== S-(2-Succinyl)glutathione ==

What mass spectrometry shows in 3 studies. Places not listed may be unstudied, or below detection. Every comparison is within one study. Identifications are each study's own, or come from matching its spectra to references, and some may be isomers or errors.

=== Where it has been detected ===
• skin-derived cells (Homo sapiens) | 1 study
• clear cell renal cell carcinoma (Homo sapiens) | 1 study
• kidney (Homo sapiens) | 1 study
• 143B cells (Homo sapiens) | 1 study
• 143B cells (Homo sapiens with Saccharomyces cerevisiae) | 1 study

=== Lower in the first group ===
• antimycin and myxothiazol (24 h) vs ethanol vehicle, in ScURA-expressing cells — human 143B osteosarcoma cells — 1.6× (n=3)